Mus musculus Alpg (Alkaline phosphatase, germ cell type) [P24823]

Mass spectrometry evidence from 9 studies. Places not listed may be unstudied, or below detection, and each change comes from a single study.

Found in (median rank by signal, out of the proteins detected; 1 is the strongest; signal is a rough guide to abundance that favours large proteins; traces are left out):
• blastocyst; #85 of 4200 (5 studies, 30 to 220)
• cecal contents (microbial community with Mus musculus); #59 of 1800 (1 study)
• morula; #150 of 2400 (4 studies, 82 to 200)
• 8-cell embryo; #290 of 1900 (4 studies, 170 to 370)
• 4-cell embryo; #430 of 1700 (4 studies, 370 to 830)
• oocytes and preimplantation embryos; #570 of 2600 (1 study)
• 2-cell embryo; #890 of 2200 (1 study)

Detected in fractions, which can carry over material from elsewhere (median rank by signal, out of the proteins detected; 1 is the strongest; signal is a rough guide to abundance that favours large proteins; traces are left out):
• feces, extracellular proteins (Mus musculus with microbial community); #35 of 370 (1 study)

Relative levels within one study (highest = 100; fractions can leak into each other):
• blastocyst 100, morula 31, 8-cell embryo 5, 4-cell embryo 3
• blastocyst 100, morula 80, 8-cell embryo 44, 4-cell embryo 16, down to late 1-cell embryo 1

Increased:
• 4-cell embryo vs late 2-cell embryo [mouse oocytes and preimplantation embryos]: 2.2× (n=3)
• 8-cell embryo vs 4-cell embryo [mouse oocytes and preimplantation embryos]: 2.4× (n=3)
• morula vs 8-cell embryo [mouse oocytes and pre-implantation embryos, zona pellucida removed]: 6.3× (n=2)
• morula vs 8-cell embryo [mouse oocytes and preimplantation embryos]: 1.7× (n=3)

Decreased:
• mTOR inhibitor (2 days) vs normal E4.5 [single pre-implantation mouse embryos]: 1.7× (n=5)
• mTOR inhibitor (5 days) vs normal E4.5 [single pre-implantation mouse embryos]: 3.2× (n=4)
• CPT1 inhibitor vs none, both under mTOR inhibitor for 5 days [single pre-implantation mouse embryos]: 2× (n=4)